# Uncharacterized metallophosphoesterase-like protein YydB (yydB), Bacillus subtilis [Q45600]

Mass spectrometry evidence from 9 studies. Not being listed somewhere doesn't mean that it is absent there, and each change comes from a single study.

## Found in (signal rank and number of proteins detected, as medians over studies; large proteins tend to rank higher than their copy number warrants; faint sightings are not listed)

- pellicle biofilm [no. 550 of 2500 (1 study)]
- cultured cells [no. 710 of 1700 (7 studies, 440 to 1100)]

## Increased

- cytosolic fraction of Bacillus subtilis 168 carrying pRAG3::isaA grown in LB medium | subtilin-induced IsaA production (2 h) vs non-induced | quantified only in IsaA induced (n=3)

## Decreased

- Bacillus subtilis cultures grown in LB medium at 37 °C | 60 min at 54 °C vs before heat shock, ymcA deletion | 2.8-fold (n=3)